**PLAK Junction plakoglobin in Salmo salar**

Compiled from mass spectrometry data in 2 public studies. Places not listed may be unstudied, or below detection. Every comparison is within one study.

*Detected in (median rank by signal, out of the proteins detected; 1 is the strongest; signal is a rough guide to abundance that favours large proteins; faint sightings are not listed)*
- skin mucus: #200 of 860 (1 study)
- pituitary gland: #2300 of 9400 (1 study)
- telencephalon: #6600 of 9700 (1 study)